Pseudomonas aeruginosa PA0305 (Penicillin acylase family protein)

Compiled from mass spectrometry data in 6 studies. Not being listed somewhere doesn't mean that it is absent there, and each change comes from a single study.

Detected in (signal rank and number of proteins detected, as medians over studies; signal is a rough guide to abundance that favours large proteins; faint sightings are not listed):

• cultured cells — no. 1600 of 3800 (4 studies, 1200 to 1900)
• cultured cells (Pseudomonas aeruginosa with Pseudomonas phage phiKZ) — no. 1900 of 3300 (1 study)
• cultured cells (Pseudomonas aeruginosa with Pseudomonas phage WCHPA-P1) — no. 2200 of 3400 (1 study)

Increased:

• Pseudomonas aeruginosa clinical isolate LESB58 grown in cation-adjusted Mueller-Hinton broth | carbenicillin (4 h) vs untreated 4 h control | 2.4-fold (n=4)

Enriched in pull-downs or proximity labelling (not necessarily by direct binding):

• streptavidin enrichments of D3 probe-labelled proteins from Pseudomonas aeruginosa PAO1 cells | 20 µM D3 probe enrichment vs DMSO | 4.8-fold (n=4)
• streptavidin enrichments of D3 probe-labelled proteins from Pseudomonas aeruginosa PAO1 cells | 50 µM D3 probe enrichment vs DMSO | 12-fold (n=4)
• streptavidin enrichments of D3 probe-labelled proteins from Pseudomonas aeruginosa PAO1 cells | 100 µM D3 probe enrichment vs DMSO | 25-fold (n=4)